**CTHT_0037770, Putative myosin I binding protein in Chaetomium thermophilum**

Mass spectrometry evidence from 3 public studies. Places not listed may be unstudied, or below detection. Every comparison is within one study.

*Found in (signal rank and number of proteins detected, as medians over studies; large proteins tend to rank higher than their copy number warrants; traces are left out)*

• mycelium: rank 440 of 3700 (1 study)
• cultured cells: rank 1200 of 5000 (1 study)

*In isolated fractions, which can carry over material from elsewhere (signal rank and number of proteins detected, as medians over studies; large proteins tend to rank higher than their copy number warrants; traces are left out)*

• cultured cells, high-molecular-weight SEC fractions: rank 320 of 3000 (1 study)